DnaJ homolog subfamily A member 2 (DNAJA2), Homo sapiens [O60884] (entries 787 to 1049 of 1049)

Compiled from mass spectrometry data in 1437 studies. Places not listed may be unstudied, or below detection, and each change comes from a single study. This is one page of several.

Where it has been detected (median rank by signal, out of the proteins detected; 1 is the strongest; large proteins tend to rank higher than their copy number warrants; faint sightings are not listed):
  tumor interstitial fluid	rank 1400 of 2200 (1 study)
  pancreas	rank 2200 of 5400 (4 studies, 1100 to 3100)
  pancreatic islets	rank 2100 of 4700 (3 studies, 1600 to 2200)
  VL-17A cells	rank 2400 of 6100 (1 study)
  infected red blood cells (Plasmodium falciparum with Homo sapiens)	rank 1300 of 1900 (1 study)
  sputum	rank 1400 of 2200 (2 studies, 1300 to 1600)
  medulla oblongata	rank 1600 of 2900 (1 study)
  451Lu cells	rank 1900 of 4000 (1 study)
  trigeminal ganglion	rank 1500 of 2300 (1 study)
  OMM2.3 cells	rank 1800 of 3300 (1 study)
  NIH:OVCAR-3 cells	rank 2200 of 4900 (1 study)
  oral squamous cell carcinoma	rank 2100 of 4600 (1 study)
  meningioma	rank 1500 of 2100 (1 study)
  thrombus	rank 1600 of 2300 (1 study)
  UPMM3 cells	rank 1800 of 3200 (1 study)
  thyroid gland	rank 2100 of 4100 (2 studies, 2000 to 2200)
  RH36 cells	rank 2200 of 4300 (1 study)
  CaOV3 cells	rank 2400 of 5000 (1 study)
  trophectoderm stem cells	rank 1900 of 3000 (1 study)
  honeycomb cyst airway	rank 2100 of 3500 (1 study)
  melanoma tumor	rank 1800 of 2700 (1 study)
  SK-HEP-1 cells	rank 2100 of 3600 (1 study)
  sonicate fluid	rank 1900 of 2700 (1 study)
  bone marrow stromal stem cells	rank 2200 of 3700 (1 study)
  H4 cells	rank 2600 of 5100 (1 study)
  SeAx cells	rank 2100 of 3500 (1 study)
  KURAMOCHI cells	rank 2600 of 5100 (1 study)
  macrophages	rank 2200 of 3600 (2 studies, 2100 to 2300)
  AML blasts	rank 2800 of 5800 (2 studies, 1400 to 4200)
  bronchoalveolar lavage fluid	rank 2500 of 4600 (1 study)
  low-grade serous ovarian cancer cells	rank 2200 of 3400 (1 study)
  UPMM2 cells	rank 2000 of 3000 (1 study)
  diffuse intrinsic pontine glioma cells	rank 2200 of 3300 (1 study)
  HFF cells infected with parasites (Toxoplasma gondii with Homo sapiens)	rank 2600 of 4000 (1 study)
  exocrine pancreas parenchyma	rank 3300 of 5900 (1 study)
  cultured adipocytes	rank 3400 of 6000 (1 study)
  pancreatic stroma	rank 3400 of 5300 (1 study)

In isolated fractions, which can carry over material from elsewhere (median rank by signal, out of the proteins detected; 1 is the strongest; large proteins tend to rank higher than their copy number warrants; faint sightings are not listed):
  HIPEC cells, extracellular vesicles	rank 69 of 2200 (1 study)
  HIPEC cells, extracellular vesicles (Homo sapiens with Human betaherpesvirus 5)	rank 73 of 2300 (1 study)
  K562 cells, lysosomal insoluble fraction	rank 140 of 3600 (1 study)
  K562 cells, lysosomes	rank 160 of 3700 (1 study)
  ARPE-19 cells, extracellular vesicles	rank 120 of 1700 (1 study)
  naive pluripotent stem cells, chromatin	rank 230 of 5600 (1 study)
  LAPC-4 cells, extracellular vesicles	rank 270 of 5600 (1 study)
  spinal cord, synaptoneurosomes	rank 340 of 5500 (1 study)
  HEK293T cells, gel filtration complex fractions	rank 210 of 1500 (1 study)
  fibroblasts, virions (human cytomegalovirus with Homo sapiens)	rank 110 of 400 (1 study)
  PLB-985 cells, extracellular vesicles (Homo sapiens with Aspergillus fumigatus)	rank 220 of 1500 (1 study)
  brain microvascular endothelial cells, extracellular vesicles	rank 220 of 1500 (1 study)
  HEK293T cells, extracellular vesicles	rank 290 of 2300 (4 studies, 140 to 380)
  NCI-H358 cells in decellularized lung scaffold, extracellular matrix extract (Homo sapiens with Rattus norvegicus)	rank 340 of 3000 (1 study)
  Huh7 cells, polysomes	rank 220 of 1100 (1 study)
  brain microvascular endothelial cells, extracellular vesicles (Homo sapiens with Escherichia coli)	rank 230 of 1200 (1 study)
  retinal pigment epithelium, mitochondria-enriched fraction	rank 440 of 4100 (1 study)
  Caco-2 cells, extracellular vesicles	rank 280 of 1700 (1 study)
  HEK293 cells, polysome fractions 9-10	rank 370 of 2900 (1 study)
  PLB-985 cells, extracellular vesicles	rank 270 of 1500 (1 study)
  16HBE14o- cells, microvesicles	rank 440 of 3800 (1 study)
  KE-37 cells, centrosomes	rank 400 of 3000 (1 study)
  rhabdomyosarcoma cells, membranes	rank 510 of 4500 (1 study)
  HCT116 cells, membranes	rank 480 of 3800 (1 study)
  pancreatic cancer cell lines, cell surface	rank 470 of 3600 (1 study)
  OMM2.5 cells, extracellular vesicles	rank 320 of 1600 (1 study)
  PANC-1 cells, extracellular vesicles	rank 400 of 2500 (1 study)
  endothelial cells, extracellular vesicles	rank 270 of 1100 (1 study)
  SU-DHL-5 cells, chromatin	rank 470 of 3400 (1 study)
  K562 cells, NP-40-soluble fraction	rank 610 of 5400 (1 study)
  cerebral cortex, microvessels	rank 640 of 6100 (1 study)
  virions (Human betaherpesvirus 5 with Homo sapiens)	rank 440 of 2800 (1 study)
  MDA-MB-231 cells, extracellular vesicles	rank 370 of 1900 (3 studies, 280 to 530)
  C91/PL cells, virions (Homo sapiens with Human T-lymphotropic virus 1)	rank 390 of 2100 (1 study)
  COLO 205 cells, extracellular vesicles	rank 390 of 2100 (1 study)
  Expi293F cells, extracellular vesicles	rank 460 of 2900 (1 study)
  primary NK cells, extracellular vesicles	rank 370 of 1700 (1 study)
  fibroblasts, cytosol	rank 690 of 6100 (1 study)
  MHCCLM3 cells, extracellular vesicles	rank 350 of 1500 (1 study)
  engineered vascular tissue, ECM-enriched extract (guanidine)	rank 810 of 7800 (1 study)
  HEK293F cells, cytosol	rank 500 of 2900 (1 study)
  Jurkat cells, extracellular vesicles	rank 630 of 4600 (1 study)
  HCT116 cells, cytoplasm	rank 540 of 3200 (1 study)
  fibroblasts, cytosol (Homo sapiens with Murine respirovirus)	rank 740 of 5900 (1 study)
  vascular smooth muscle cells, extracellular vesicles	rank 600 of 3900 (1 study)
  iPSC-derived astrocytes, extracellular vesicles (Homo sapiens with JC polyomavirus)	rank 590 of 3600 (1 study)
  MOLM-14 cells, extracellular vesicles	rank 530 of 2800 (1 study)
  brain white matter, myelin	rank 670 of 4600 (1 study)
  iPSC-derived astrocytes, extracellular vesicles	rank 600 of 3600 (1 study)
  MIHA cells, extracellular vesicles	rank 420 of 1800 (1 study)
  HEK293 cells, Sarkosyl-soluble fraction	rank 590 of 3300 (1 study)
  fibroblasts, organelles (Homo sapiens with Murine respirovirus)	rank 840 of 6700 (1 study)
  HEK293T cells, FUS droplets	rank 500 of 2400 (1 study)
  cerebral cortex, synaptoneurosomes	rank 760 of 5400 (1 study)
  BLaER1 cells, chromatin	rank 720 of 4800 (1 study)
  kidney organoids, cellular fraction	rank 680 of 4100 (1 study)
  HEK293T cells, microsomes	rank 850 of 6400 (1 study)
  HEK293 cells, polysome fractions 11-20	rank 510 of 2300 (1 study)
  amniotic fluid, extracellular vesicles	rank 640 of 3400 (1 study)
  virions (Zaire ebolavirus with Homo sapiens)	rank 640 of 3300 (1 study)
  iPSC-derived cortical neurons, insoluble fraction	rank 630 of 3200 (1 study)
  C-33 A cells, cytoplasm	rank 530 of 2300 (1 study)
  seminal plasma, extracellular vesicles	rank 540 of 2200 (1 study)
  RPMI 8226 cells, cell surface	rank 670 of 3400 (1 study)
  MCF7 cells, extracellular vesicles	rank 590 of 2600 (1 study)
  Huh7 cells, cytoplasm	rank 880 of 5700 (1 study)
  fetal cortex cerebroids, soluble ECM fraction	rank 620 of 2800 (1 study)
  fibroblasts, organelles	rank 980 of 6700 (1 study)
  pancreatic cancer cell lines, nucleus	rank 640 of 2800 (1 study)
  HEK293 cells, soluble fraction	rank 800 of 4300 (1 study)
  HEK293T cells, lysosomes	rank 650 of 2700 (1 study)
  AC16 cells, extracellular vesicles	rank 560 of 2000 (1 study)
  SHEP21N cells, membranes	rank 700 of 3200 (1 study)
  MIA PaCa-2 cells, membranes	rank 600 of 2300 (1 study)
  SW480 cells, extracellular vesicles	rank 560 of 2000 (1 study)
  MDA-MB-231 cells, mitochondria	rank 570 of 2100 (1 study)
  16HBE14o- cells, microvesicles (Homo sapiens with Mycobacteroides abscessus)	rank 850 of 4500 (1 study)
  IMR-90 cells, insoluble fraction	rank 1100 of 7300 (1 study)
  MIA PaCa-2 cells, culture medium	rank 640 of 2500 (1 study)
  BEAS-2B cells, cytoplasm	rank 790 of 3800 (1 study)
  HCT116 cells, mitochondria	rank 670 of 2700 (1 study)
  KBM-7 cells, chromatin	rank 730 of 3200 (1 study)
  foreskin fibroblasts, cytoplasm	rank 990 of 5900 (1 study)
  BEAS-2B cells, nucleus	rank 780 of 3600 (1 study)
  HEK293F cells, sucrose cushion pellet	rank 600 of 2000 (1 study)
  HEK293F cells, cytoplasm	rank 1000 of 5700 (1 study)
  kidney organoids, extracellular matrix	rank 840 of 3500 (1 study)
  breast adipose tissue, extracellular vesicles	rank 670 of 2300 (1 study)
  engineered vascular tissue, soluble extract	rank 1300 of 8100 (1 study)
  HEK293 cells, cytosol	rank 850 of 3500 (1 study)
  retina, RIPA buffer extract	rank 970 of 4600 (1 study)
  HCT116 cells, nucleus	rank 740 of 2700 (1 study)
  PC-3 cells, membranes	rank 980 of 4600 (1 study)
  iPSC-derived cardiac fibroblast matrix, decellularized extracellular matrix	rank 1100 of 5700 (1 study)
  neuroblastoma xenograft, plasma membrane	rank 960 of 4300 (1 study)
  AMO-1 cells, cell surface	rank 840 of 3300 (1 study)
  LNCaP cells, extracellular vesicles	rank 930 of 3800 (1 study)
  MDA-MB-231 cells, nucleus	rank 1000 of 4600 (1 study)
  pancreatic cancer cell lines, culture medium	rank 1000 of 4100 (1 study)
  MDA-MB-231 cells, membranes	rank 1100 of 4300 (1 study)
  NBL-S cells, plasma membrane	rank 1200 of 4800 (1 study)
  NGP cells, plasma membrane	rank 1300 of 5500 (1 study)
  MDA-MB-231 cells, cytosol	rank 1100 of 4200 (1 study)
  IMR-5 cells, plasma membrane	rank 1200 of 4500 (1 study)
  liver, low-speed pellet	rank 1100 of 3600 (1 study)
  NB-EBC1 cells, plasma membrane	rank 1300 of 5000 (1 study)
  HEK293 cells, nucleoplasm	rank 1200 of 4000 (1 study)
  lung cancer cell lines, culture medium	rank 1200 of 4100 (1 study)
  HBEC34-KT cells, culture medium	rank 1400 of 5000 (1 study)
  foreskin fibroblasts, nucleus	rank 1300 of 4500 (1 study)
  metastatic melanoma tissue, extracellular vesicles	rank 1600 of 6000 (1 study)
  IMR-90 cells, soluble fraction	rank 1700 of 7100 (1 study)
  A549 cells, late endosomes (Homo sapiens with Influenza A virus)	rank 1700 of 7200 (1 study)
  HEK293 cells, mitochondria	rank 1700 of 7000 (2 studies, 1600 to 1800)
  fibroblasts, nucleus	rank 1800 of 6600 (1 study)
  fibroblasts, nucleus (Homo sapiens with Murine respirovirus)	rank 1800 of 6600 (1 study)
  A549 cells, early endosomes (Homo sapiens with Influenza A virus)	rank 2000 of 7400 (1 study)
  glioblastoma cells, mitochondria-associated membranes	rank 2200 of 7500 (1 study)
  angular gyrus, sarkosyl-insoluble fraction	rank 2200 of 7500 (1 study)

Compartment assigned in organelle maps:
  cytoplasm (UniProt gives membrane)	MRC-5 cells, fibroblasts
  cytosol (UniProt gives membrane)	U2OS cells, HFFF2 cells, SGBS preadipocytes, THP-1 cells, A549 cells
  nucleus (UniProt gives membrane)	MRC-5 cells, fibroblasts

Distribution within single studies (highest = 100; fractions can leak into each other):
  haematopoietic and lymphoid cancer cell lines 100, autonomic ganglia cancer cell lines 81, pleura cancer cell lines 66, esophagus cancer cell lines 58, down to thyroid cancer cells 32
  HCC1937 cells 100, HCC1954 cells 75, SK-BR-3 cells 72, LCC2 cells 64, down to MCF7 cells 52
  BT-20 cells 100, HCC38 cells 76, SUM149PT cells 61, HCC1419 cells 60, down to MDA-MB-157 cells 42
  SUM185PE cells 100, HCC1937 cells 99, MDA-MB-468 cells 79, MDA-MB-453 cells 75, down to BT-549 cells 49
  Caki-1 cells 100, ACHN cells 68, A-498 cells 63, ECRF24 cells 48, down to Caki-2 cells 28
  Kasumi-1 cells 100, HL-60 cells 34, NB4 cells 34, RS4;11 cells 31, down to MM6 cells 15
  A375 cells 100, RPMI-7951 cells 74, SK-MEL-1 cells 67, SK-MEL-3 cells 51, down to G-361 cells 46
  TT cells 100, SU.86.86 cells 85, KYSE-270 cells 67, COR-L24 cells 33
  embryonic stem cells 100, 2102Ep cells 57, foreskin fibroblasts 16
  adipocytes 100, white adipose tissue 71, stromal vascular fraction 47
  HuH-1 cells 100, HLE cells 79, HepG2 cells 74, HLF cells 66, down to Hep3B cells 29
  NCI-H2030 cells 100, BLM cells 84, A431 cells 80, NCI-H1975 cells 76, down to MCF7 cells 38
  HuH-1 cells 100, HLE cells 78, HepG2 cells 74, HLF cells 65, down to Hep3B cells 29
  NCI-H1437 cells culture medium 100, NCI-H1975 cells culture medium 61, NCI-H23 cells culture medium 48
  PANC-1 cells 100, PANC-1 and stellate cell co-culture 92, pancreatic stellate cells 44
  OVSAHO cells 100, ES-2 cells 90, A2780 cells 81, SK-OV-3 cells 80, down to KURAMOCHI cells 41
  MDA-MB-231 cells mitochondria 100, MCF-12F cells mitochondria 39, T47D cells mitochondria 3
  fractions of MDA-MB-231 cells: small extracellular vesicles 100, blebbisomes 41, large extracellular vesicles 39, motile vesicles 39

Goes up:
  PeS-9 (4 µM, 48 h) vs DMSO vehicle, in human 22Rv1 prostate cancer cells: 1.9x (n=3)
  SARS-CoV-2 infection (24 h) vs mock, in human Calu-3 cells: 1.3x (n=3)
  colon tumour vs non-tumour mucosa, in extracellular vesicles isolated from the interstitium of human colon tissue: 1.7x (n=10)
  cortical organoids (BrainPhys medium) vs undifferentiated iPSCs, in 10-week cortical organoids differentiated from human induced pluripotent stem cells vs human induced pluripotent stem cells (UCLiOO017-A-1 line): 1.5x (n=3)
  toxic epidermal necrolysis vs healthy skin, in pan-cytokeratin-positive keratinocytes laser-microdissected from FFPE skin biopsies of people: 1.6x (n=5)
  neoplastic parenchyma vs histologically healthy acinar parenchyma, in microdissected parenchymal regions of pancreas from pancreatic ductal adenocarcinoma patients: 2.3x (n=9)
  heat shock followed by recovery vs control, in crude chromatin fraction of human HEK293 cells: 1.5x (n=3)
  Httex1 72Q vs Httex1 16Q, in urea-soluble insoluble fraction of human HEK293 cells transfected with huntingtin exon 1 constructs: 74x (n=3)
  Httex1 72Q-GFP vs GFP alone, in urea-soluble insoluble fraction of human HEK293 cells transfected with huntingtin exon 1 constructs: 23x (n=3)
  hypoxia (1% O2, 1 week) vs normoxia (21% O2), in human HEK293 wild-type cells: 1.5x (n=3)
  HCMV infection (72 h) vs mock, in ZAP knockout cells, in human HFF-1 foreskin fibroblasts: 1.6x (n=4)
  chronic BRAF-inhibitor resistant vs parental, both DMSO-treated, in human K029A melanoma cells: 2.6x (n=3)
  differentiation day 4 (96 h) vs proliferating myoblasts (day -1), in immortalized human KM155C25 skeletal muscle satellite cells: 1.3x (n=3)
  HFrEF without right ventricular dysfunction vs non-failing donor hearts, in left ventricular myocardium of human hearts: 1.7x (n=10)
  HFrEF with right ventricular dysfunction vs non-failing donor hearts, in left ventricular myocardium of human hearts: 1.7x (n=10)
  CL1-5 cell line vs CL1-0 cell line, in membrane proteins from human lung adenocarcinoma cell lines: 1.7x (n=3)
  tamoxifen-resistant (TAMR) vs parental, both serum-starved and unstimulated, in human MCF7 breast cancer cells: 1.7x (n=3)
  tamoxifen-resistant (TAMR) cells with 4-hydroxytamoxifen vs parental cells in normal medium, in human MCF7 breast cancer cells: 1.5x (n=3)
  pancreatoblastoma vs normal, in formalin-fixed paraffin-embedded pancreas tissue from people: 2.3x (n=9)
  pancreatic ductal adenocarcinoma vs normal, in formalin-fixed paraffin-embedded pancreas tissue from people: 1.6x (n=9)
  pancreatoblastoma vs acinar cell carcinoma, in formalin-fixed paraffin-embedded pancreas tissue from people: 1.6x (n=10)
  HFrEF without right ventricular dysfunction vs non-failing donor hearts, in right ventricular myocardium of human hearts: 1.6x (n=10)
  HFrEF with right ventricular dysfunction vs non-failing donor hearts, in right ventricular myocardium of human hearts: 1.6x (n=10)
  VZV infection (48 h) vs uninfected, in human SK-N-BE2 neuroblastoma cells: 1.5x (n=12)
  hypospermatogenesis vs obstructive azoospermia with normal spermatogenesis, in formalin-fixed paraffin-embedded testis biopsies from men with azoospermia: 1.7x (n=9)
  Sertoli cell only syndrome vs obstructive azoospermia with normal spermatogenesis, in formalin-fixed paraffin-embedded testis biopsies from men with azoospermia: 2.4x (n=9)

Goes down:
  day 25 vs day 0 of differentiation, in human cerebral organoids derived from stem cells: 1.7x (n=4)
  day 43 vs day 0 of differentiation, in human cerebral organoids derived from stem cells: 1.5x (n=4)
  day 70 vs day 0 of differentiation, in human cerebral organoids derived from stem cells: 1.6x (n=4)
  day 120 vs day 0 of differentiation, in human cerebral organoids derived from stem cells: 1.5x (n=4)
  doxycycline-induced EWSR1-ERG knockdown vs untreated, in human CHLA-25 Ewing sarcoma cells with doxycycline-inducible EWSR1-ERG shRNA: 1.6x (n=3)
  STM METTL3 inhibitor vs DMSO, in secreted proteins in conditioned medium of cultured human cells: 1.4x (n=4)
  3D bioreactor vs 2D plate culture, exomeres, in conditioned medium of human DiFi colorectal cancer cells: quantified only in Exomere 2D (n=3)
  embryoid bodies vs iPSCs, in embryoid bodies differentiated from human hi12 iPSCs vs human hi12 induced pluripotent stem cells: 1.5x (n=3)
  embryoid body differentiation vs undifferentiated stem cells, in embryoid bodies differentiated from human H9 embryonic stem cells vs human H9 embryonic stem cells: 1.3x (n=3)
  day 12 of hepatogenic differentiation vs day 0 undifferentiated, in human induced pluripotent stem cells undergoing hepatogenic differentiation: 2.5x (n=4)
  day 12 of HC3X differentiation vs day 0 undifferentiated, in human induced pluripotent stem cells undergoing hepatogenic differentiation: 2.9x (n=4)
  day 20 of HC3X differentiation vs day 0 undifferentiated, in human induced pluripotent stem cells undergoing hepatogenic differentiation: 2.3x (n=4)
  induced hepatocytes vs iPSCs, both control, in induced hepatocytes differentiated from human iPSCs in culture vs human induced pluripotent stem cells: 1.7x (n=5)
  day 1 vs day 0 of neuronal differentiation, in H9 human embryonic stem cells differentiating into induced neurons by NGN2 induction: 1.3x (n=2)
  day 2 vs day 0 of neuronal differentiation, in H9 human embryonic stem cells differentiating into induced neurons by NGN2 induction: 1.7x (n=2)
  day 4 vs day 0 of neuronal differentiation, in H9 human embryonic stem cells differentiating into induced neurons by NGN2 induction: 1.6x (n=2)
  day 6 vs day 0 of neuronal differentiation, in H9 human embryonic stem cells differentiating into induced neurons by NGN2 induction: 1.7x (n=2); this study has 3 more such comparisons
  day 3 of neuronal differentiation vs undifferentiated iPSCs, in human KOLF2.1J iPSCs differentiated into neurons in culture: 1.5x (n=5)
  day 3 vs day 0 of doxycycline-induced NGN3 differentiation, in human NGN3-inducible iPSC-derived neurons (NGN3m line) differentiated in culture: 1.5x (n=3)
  day 4 of differentiation vs day 0 iPSCs, in human Ff-I01 iPSCs differentiated into hepatocyte-like cells in 2D culture: 1.3x (n=2)
  day 7 of differentiation vs day 0 iPSCs, in human Ff-I01 iPSCs differentiated into hepatocyte-like cells in 2D culture: 1.6x (n=3)
  day 9 of differentiation vs day 0 iPSCs, in human Ff-I01 iPSCs differentiated into hepatocyte-like cells in 2D culture: 1.8x (n=3)
  day 11 of differentiation vs day 0 iPSCs, in human Ff-I01 iPSCs differentiated into hepatocyte-like cells in 2D culture: 1.9x (n=3); this study has 3 more such comparisons
  formalin-fixed paraffin-embedded vs fresh frozen preservation, in WHO grade I meningioma tumour tissue from patients: 1.6x (n=8)
  100 nM crenolanib vs DMSO control, in extracellular vesicles secreted by human MOLM-14 acute myeloid leukemia cells: 1.6x (n=3)
  10 nM crenolanib plus 50 nM HPI-1 vs DMSO control, in extracellular vesicles secreted by human MOLM-14 acute myeloid leukemia cells: 1.5x (n=3)
  miR-141 overexpression vs scrambled control, in human WPMY-1 prostate stromal cells: 1.5x (n=3)

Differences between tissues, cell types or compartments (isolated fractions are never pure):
  embryonal carcinoma cells vs foreskin fibroblasts, in Homo sapiens: 3.8x higher (n=3)
  primary adipocytes vs stromal vascular fraction, in Homo sapiens: 2.1x higher (n=7)
  density fraction 4 (endo-lysosomal-enriched EVs) vs fraction 1 (plasma membrane-enriched EVs), in extracellular vesicles isolated by density gradient from postmortem brain tissue of individuals with Alzheimer's disease: 2.8x higher (n=8)
  density fraction 8 vs fraction 1, in extracellular vesicles isolated by density gradient from postmortem brain tissue of individuals with Alzheimer's disease: 3.4x higher (n=5)
  P2 subpopulation vs unfractionated bulk sEVs, in Homo sapiens cardiac progenitor cells extracellular vesicles: 2.2x higher (n=4)
  P1 vs P2 subpopulation, in small extracellular vesicles from human cardiac progenitor cell cultures, SEC-separated: 2x lower (n=4)
  P3 vs P2 subpopulation, in small extracellular vesicles from human cardiac progenitor cell cultures, SEC-separated: quantified only in P2 middle (n=4)
  cultured fibroblasts vs cultured keratinocytes, in Homo sapiens: 2.2x lower (n=5)
  supermeres vs extracellular vesicle pellet, 2D culture, in conditioned medium of human DiFi colorectal cancer cells: 3.5x lower (n=3)
  non-vesicular fraction vs small EVs, in conditioned medium of human DiFi colorectal cancer cells grown in a 3D hollow-fiber bioreactor: quantified only in Small EVs (n=4)
  embryonic stem cells vs foreskin fibroblasts, in Homo sapiens: 5.7x higher (n=3)
  fibroblasts vs embryonic stem cells, in Homo sapiens: 2x lower (n=3)
  fibroblasts vs iPSCs, in Homo sapiens: 1.4x lower (n=3)
  foreskin fibroblasts vs HS980 embryonic stem cells, in Homo sapiens: 1.3x lower (n=3)
  nuclear fraction vs cytoplasmic fraction, in Homo sapiens HEK293F cells: 2x lower (n=4)
  HepG2 cells vs PH5CH hepatocytes, in Homo sapiens: 1.6x higher (n=3)
  HLE cells vs PH5CH hepatocytes, in Homo sapiens: 1.7x higher (n=3)
  Huh-7 Lunet hepatoma cells vs HEK293 cells, in Homo sapiens: 1.6x lower (n=4)
  hiPS cells vs HEK293 cells, both carrying inducible KRAB-dCas9, in Homo sapiens: 1.8x higher (n=3)
  KURAMOCHI vs OVSAHO cells, in Homo sapiens: 2.3x lower (n=6)
  MCF-7 vs HEK293 cells, in Homo sapiens: 1.5x lower (n=3)
  MoVes vs small EVs, in extracellular vesicles from human MDA-MB-231 breast cancer cells: 2.5x lower (n=3)
  extracellular vesicle fraction vs soluble factor fraction, in serum-free conditioned medium of human MRC5 lung fibroblasts: 5x higher (n=5)
  extracellular vesicles vs whole cell lysate, in Homo sapiens trophectoderm stem cells: 1.9x higher (n=6)
  whole adipose tissue vs stromal vascular fraction, in Homo sapiens: 1.6x higher (n=7)

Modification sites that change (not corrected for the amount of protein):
  K134 acetylation (O60884): HDAC3 knockout with catalytically inactive HDAC3 vs wild type, in human HAP1 cells: 1.4x lower (n=3)
  K226 acetylation (O60884): HDAC3 knockout with catalytically inactive HDAC3 vs wild type, in human HAP1 cells: 2x lower (n=3)
  K39 acetylation (O60884): HDAC3 knockout with catalytically inactive HDAC3 vs wild type, in human HAP1 cells: 1.6x lower (n=3)
  K46 acetylation (O60884): HDAC3 knockout with catalytically inactive HDAC3 vs wild type, in human HAP1 cells: 1.4x lower (n=3)
  S123 phosphorylation (O60884): 10% serum (10 min) vs untreated, in human cardiac myocytes (HCM) in culture: 2.7x lower (n=4)
  S394 and/or S395 phosphorylation (O60884): 10 µM L41 (72 h) vs untreated, in human U251 glioblastoma cells: 2.6x lower (n=4)
  S394 and/or S395 phosphorylation (O60884): DYRK1A knockdown (doxycycline 72 h) vs same cells without doxycycline, in human U251 glioblastoma cells carrying doxycycline-inducible shRNA: 3x higher (n=4)
  Y54 phosphotyrosine (O60884): CRP-XL (10 µg/ml, 5 min) vs resting, in washed blood platelets from healthy adult volunteers: 2.5x lower (n=5)